CELE_ZK809.3 NADH dehydrogenase [ubiquinone] 1 beta subcomplex subunit 6, Caenorhabditis elegans

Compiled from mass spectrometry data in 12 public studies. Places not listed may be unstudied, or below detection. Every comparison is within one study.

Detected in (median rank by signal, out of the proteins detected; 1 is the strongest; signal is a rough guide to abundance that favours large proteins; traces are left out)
- young adult	no. 550 of 5200 (2 studies, 390 to 720)
- whole body	no. 650 of 5100 (3 studies, 320 to 810)
- intestine	no. 500 of 2100 (1 study)
- dauer larva	no. 650 of 3100 (1 study)
- gonad	no. 650 of 2500 (1 study)
- whole organism	no. 830 of 3800 (3 studies, 250 to 860)
- larva	no. 840 of 3300 (1 study)
- adult worm	no. 990 of 2100 (1 study)

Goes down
- soluble fraction of lysate from non-synchronized hsp-17 deletion Caenorhabditis elegans heated at 37 °C; added Sip1 vs no added chaperone: 1.5x (n=4)
- whole adult C. elegans worms; day 5 vs day 1 of adulthood, wild type: 1.9x (n=4)
- whole adult C. elegans worms; day 15 vs day 1 of adulthood, wild type: 2.1x (n=4)

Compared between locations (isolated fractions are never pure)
- Caenorhabditis elegans; gonad vs intestine, tissue pooled from five worms: 2.3x lower (n=4)